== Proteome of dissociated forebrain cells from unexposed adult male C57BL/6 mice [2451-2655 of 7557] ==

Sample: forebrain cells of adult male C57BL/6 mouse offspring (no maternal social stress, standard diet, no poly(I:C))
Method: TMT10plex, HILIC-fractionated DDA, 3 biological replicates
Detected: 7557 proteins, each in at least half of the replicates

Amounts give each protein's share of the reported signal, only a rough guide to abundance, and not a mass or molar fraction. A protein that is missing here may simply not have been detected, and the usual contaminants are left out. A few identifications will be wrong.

rank	gene	name	abundance (ppm)
2451	Slc12a5	Solute carrier family 12 member 5	93
2452	Igtp	Immunity-related GTPase family M protein 3	93
2453	Pnpla8	Calcium-independent phospholipase A2-gamma	93
2454	Lnpk	Endoplasmic reticulum junction formation protein lunapark	93
2455	Fam120c	Constitutive coactivator of PPAR-gamma-like protein 2	93
2456	Rheb	GTP-binding protein Rheb	93
2457	Isca1	Iron-sulfur cluster assembly 1 homolog, mitochondrial	93
2458	Rwdd1	RWD domain-containing protein 1	93
2459	Rbm15	RNA-binding protein 15	93
2460	Dnai1	Dynein axonemal intermediate chain 1	93
2461	Cdh13	Cadherin-13	93
2462	Sec16a	Protein transport protein Sec16A	93
2463	Ptprd	Receptor-type tyrosine-protein phosphatase delta	93
2464	Nqo2	Ribosyldihydronicotinamide dehydrogenase [quinone]	93
2465	Nlrx1	NLR family member X1	93
2466	Capn5	Calpain-5	93
2467	Ift88	Intraflagellar transport protein 88 homolog	93
2468	Pitpnm2	Membrane-associated phosphatidylinositol transfer protein 2	92
2469	Ints1	Integrator complex subunit 1	92
2470	Arhgef10	Rho guanine nucleotide exchange factor 10	92
2471	Ndufb7	NADH dehydrogenase [ubiquinone] 1 beta subcomplex subunit 7	92
2472	Snx18	Sorting nexin-18	92
2473	Vps11	Vacuolar protein sorting-associated protein 11 homolog	92
2474	Slc44a1	Choline transporter-like protein 1	92
2475	Rab8b	Ras-related protein Rab-8B	92
2476	Aip	AH receptor-interacting protein	92
2477	Yme1l1	ATP-dependent zinc metalloprotease YME1L1	92
2478	Nfib	Nuclear factor 1 B-type	92
2479	Ncf1	Neutrophil cytosol factor 1	92
2480	Flad1	FAD synthase	92
2481	Adcy9	Adenylate cyclase type 9	92
2482	Clcc1	Chloride channel CLIC-like protein 1	92
2483	Nup50	Nuclear pore complex protein Nup50	91
2484	Ndufb3	NADH dehydrogenase [ubiquinone] 1 beta subcomplex subunit 3	91
2485	Arfip2	Arfaptin-2	91
2486	Tgfb1i1	Transforming growth factor beta-1-induced transcript 1 protein	91
2487	Gstz1	Maleylacetoacetate isomerase	91
2488	Smap	Small acidic protein	91
2489	Ccdc33	Coiled-coil domain-containing protein 33	91
2490	Rae1	mRNA export factor	91
2491	Ugt1a7	UDP-glucuronosyltransferase 1A7	91
2492	Mcf2l	Guanine nucleotide exchange factor DBS	91
2493	Syt2	Synaptotagmin-2	91
2494	Scai	Protein SCAI	91
2495	Zyx	Zyxin	91
2496	Diablo	Diablo IAP-binding mitochondrial protein	91
2497	Eppk1	Epiplakin	91
2498	Cstf2	Cleavage stimulation factor subunit 2	91
2499	M6pr	Cation-dependent mannose-6-phosphate receptor	91
2500	Nap1l1	Nucleosome assembly protein 1-like 1	91
2501	Phf3	PHD finger protein 3	91
2502	Ado	2-aminoethanethiol dioxygenase	90
2503	Ago1	Protein argonaute-1	90
2504	Ddc	Aromatic-L-amino-acid decarboxylase	90
2505	Kifbp	KIF-binding protein	90
2506	Csk	Tyrosine-protein kinase CSK	90
2507	Aox1	Aldehyde oxidase 1	90
2508	Fabp7	Fatty acid-binding protein, brain	90
2509	Nt5c3a	Cytosolic 5'-nucleotidase 3A	90
2510	Plekha7	Pleckstrin homology domain-containing family A member 7	90
2511	Strbp	Spermatid perinuclear RNA-binding protein	90
2512	Atp9a	Probable phospholipid-transporting ATPase IIA	90
2513	Pigs	GPI-anchor transamidase component PIGS	90
2514	Ctsh	Pro-cathepsin H	90
2515	Pbxip1	Pre-B-cell leukemia transcription factor-interacting protein 1	90
2516	Ndufa7	NADH dehydrogenase [ubiquinone] 1 alpha subcomplex subunit 7	90
2517	Ctsa	Lysosomal protective protein	90
2518	Ndufb4	NADH dehydrogenase [ubiquinone] 1 beta subcomplex subunit 4	90
2519	Micall1	MICAL-like protein 1	90
2520	Ccdc12	Coiled-coil domain-containing protein 12	90
2521	Drg2	Developmentally-regulated GTP-binding protein 2	89
2522	Scpep1	Retinoid-inducible serine carboxypeptidase	89
2523	Znf207	BUB3-interacting and GLEBS motif-containing protein ZNF207	89
2524	Nedd4l	E3 ubiquitin-protein ligase NEDD4-like	89
2525	Eif5	Eukaryotic translation initiation factor 5	89
2526	Smap1	Stromal membrane-associated protein 1	89
2527	Idi1	Isopentenyl-diphosphate Delta-isomerase 1	89
2528	Acat2	Acetyl-CoA acetyltransferase, cytosolic	89
2529	Vps25	Vacuolar protein-sorting-associated protein 25	89
2530	Lyn	Tyrosine-protein kinase Lyn	89
2531	Myl10	Myosin, light chain 10, regulatory	89
2532	Bcap29	B-cell receptor-associated protein 29	89
2533	Lims1	LIM and senescent cell antigen-like-containing domain protein 1	89
2534	Golm2	Protein GOLM2	89
2535	Nt5c	5'(3')-deoxyribonucleotidase, cytosolic type	89
2536	Septin10	Septin-10	89
2537	Rcsd1	CapZ-interacting protein	88
2538	Kif3b	Kinesin-like protein KIF3B	88
2539	Trappc10	Trafficking protein particle complex subunit 10	88
2540	Prkaca	cAMP-dependent protein kinase catalytic subunit alpha	88
2541	Arpin	Arpin	88
2542	Jam3	Junctional adhesion molecule C	88
2543	Larp1	La-related protein 1	88
2544	Rab24	Ras-related protein Rab-24	88
2545	Pdcd10	Programmed cell death protein 10	88
2546	H2bc21	Histone H2B type 2-E	88
2547	Dmxl1	DmX-like protein 1	88
2548	Abcf2	ATP-binding cassette sub-family F member 2	88
2549	Crip1	Cysteine-rich protein 1	88
2550	Papola	Poly(A) polymerase alpha	88
2551	Polr2e	DNA-directed RNA polymerases I, II, and III subunit RPABC1	88
2552	Nhlrc2	NHL repeat-containing protein 2	88
2553	Uchl3/Uchl4	Ubiquitin carboxyl-terminal hydrolase isozyme L3	88
2554	Tlr3	Toll-like receptor 3	88
2555	Ddhd1	Phospholipase DDHD1	88
2556	Wbp11	WW domain-binding protein 11	88
2557	Lrrc40	Leucine-rich repeat-containing protein 40	88
2558	Ccdc39	Coiled-coil domain-containing protein 39	88
2559	Rps14	Small ribosomal subunit protein uS11	88
2560	Carm1	Histone-arginine methyltransferase CARM1	87
2561	Mad1l1	Mitotic spindle assembly checkpoint protein MAD1	87
2562	Cnpy2	Protein canopy homolog 2	87
2563	Serpina3k	Serine protease inhibitor A3K	87
2564	Rnaset2b/Rnaset2a	Ribonuclease T2-B	87
2565	Dnajb6	DnaJ homolog subfamily B member 6	87
2566	Tdrd7	Tudor domain-containing protein 7	87
2567	Eml4	Echinoderm microtubule-associated protein-like 4	87
2568	Gbp7	Guanylate-binding protein 7	87
2569	Usp8	Ubiquitin carboxyl-terminal hydrolase 8	87
2570	Mtmr6	Phosphatidylinositol-3,5-bisphosphate 3-phosphatase MTMR6	87
2571	Prpf3	U4/U6 small nuclear ribonucleoprotein Prp3	87
2572	Prpf4	U4/U6 small nuclear ribonucleoprotein Prp4	87
2573	Csnk1g3/Csnk1g2	Casein kinase I isoform gamma-3	87
2574	Thnsl1	Threonine synthase-like 1	87
2575	Tmem65	Transmembrane protein 65	87
2576	Mras	Ras-related protein M-Ras	87
2577	Ngp	Neutrophilic granule protein	87
2578	Ggct	Gamma-glutamylcyclotransferase	87
2579	Dnajc5	DnaJ homolog subfamily C member 5	86
2580	Dglucy	D-glutamate cyclase, mitochondrial	86
2581	Adprs	ADP-ribosylhydrolase ARH3	86
2582	Fdxr	NADPH:adrenodoxin oxidoreductase, mitochondrial	86
2583	Sec13	Protein SEC13 homolog	86
2584	Pigo	GPI ethanolamine phosphate transferase 3, catalytic subunit	86
2585	Sec23b	Protein transport protein Sec23B	86
2586	Prrc2a	Protein PRRC2A	86
2587	Dhdh	Trans-1,2-dihydrobenzene-1,2-diol dehydrogenase	86
2588	Lancl2	LanC-like protein 2	86
2589	Stard10	START domain-containing protein 10	86
2590	Prune1	Exopolyphosphatase PRUNE1	86
2591	RtcA	RNA 3'-terminal phosphate cyclase	86
2592	Golph3	Golgi phosphoprotein 3	86
2593	Ndufs5	NADH dehydrogenase [ubiquinone] iron-sulfur protein 5	86
2594	Pgap1	GPI inositol-deacylase	86
2595	Spcs1	Signal peptidase complex subunit 1	86
2596	Prkdc	DNA-dependent protein kinase catalytic subunit	86
2597	Arhgap45	Rho GTPase-activating protein 45	86
2598	Fmr1	Fragile X messenger ribonucleoprotein 1	86
2599	Sec61b	Protein transport protein Sec61 subunit beta	85
2600	Srpra	Signal recognition particle receptor subunit alpha	85
2601	Ppp6c	Serine/threonine-protein phosphatase 6 catalytic subunit	85
2602	Sf3b4	Splicing factor 3B subunit 4	85
2603	Nt5dc3	5'-nucleotidase domain-containing protein 3	85
2604	Mrc1	Macrophage mannose receptor 1	85
2605	Ctnna3	Catenin alpha-3	85
2606	Npc1	NPC intracellular cholesterol transporter 1	85
2607	Rabep2	Rab GTPase-binding effector protein 2	85
2608	Cpsf3	Cleavage and polyadenylation specificity factor subunit 3	85
2609	Rab31	Ras-related protein Rab-31	85
2610	Pdcl3	Phosducin-like protein 3	85
2611	Dhrs7	Dehydrogenase/reductase SDR family member 7	85
2612	Map4k4	Mitogen-activated protein kinase kinase kinase kinase 4	85
2613	Ndufb11	NADH dehydrogenase [ubiquinone] 1 beta subcomplex subunit 11, mitochondrial	85
2614	Sec61a1	Protein transport protein Sec61 subunit alpha isoform 1	85
2615	Hcls1	Hematopoietic lineage cell-specific protein	85
2616	Cdc40	Pre-mRNA-processing factor 17	85
2617	Pla2g4a	Cytosolic phospholipase A2	84
2618	Ythdf3	YTH domain-containing family protein 3	84
2619	Slc38a3	Sodium-coupled neutral amino acid transporter 3	84
2620	Stmn2	Stathmin-2	84
2621	Psmd4	26S proteasome non-ATPase regulatory subunit 4	84
2622	Chmp2a	Charged multivesicular body protein 2a	84
2623	Kdm3b	Lysine-specific demethylase 3B	84
2624	S100a10	Protein S100-A10	84
2625	Gtf3c3	General transcription factor IIIC, polypeptide 3	84
2626	Ankrd44	Serine/threonine-protein phosphatase 6 regulatory ankyrin repeat subunit B	84
2627	Arf4	ADP-ribosylation factor 4	84
2628	Pfdn2	Prefoldin subunit 2	84
2629	Rab6b	Ras-related protein Rab-6B	84
2630	Edil3	EGF-like repeat and discoidin I-like domain-containing protein 3	84
2631	Mmab	Corrinoid adenosyltransferase MMAB	84
2632	Ugt8	2-hydroxyacylsphingosine 1-beta-galactosyltransferase	84
2633	Ppp1r9a	Neurabin-1	83
2634	Ggps1	Geranylgeranyl pyrophosphate synthase	83
2635	Pex14	Peroxisomal membrane protein PEX14	83
2636	Myg1	MYG1 exonuclease	83
2637	Stam2	Signal transducing adapter molecule 2	83
2638	Nelfb	Negative elongation factor B	83
2639	Phldb1	Pleckstrin homology-like domain family B member 1	83
2640	Tubb5	Tubulin beta-5 chain	83
2641	Cdk11b	Cyclin-dependent kinase 11B	83
2642	Pmm2	Phosphomannomutase 2	83
2643	Gnb1	Guanine nucleotide-binding protein G(I)/G(S)/G(T) subunit beta-1	83
2644	Ppp1r14a	Protein phosphatase 1 regulatory subunit 14A	83
2645	Cbr2	Carbonyl reductase [NADPH] 2	83
2646	Phpt1	14 kDa phosphohistidine phosphatase	83
2647	Shroom2	Protein Shroom2	83
2648	Dcun1d1	DCN1-like protein 1	83
2649	Mpp2	MAGUK p55 subfamily member 2	83
2650	Gm49510	SH3 domain-binding protein 1	83
2651	Arhgap25	Rho GTPase-activating protein 25	83
2652	Ctsl	Procathepsin L	82
2653	Akap8l	A-kinase anchor protein 8-like	82
2654	Wfs1	Wolframin	82
2655	Slc6a20a/Slc6a20b	Sodium- and chloride-dependent transporter XTRP3A	82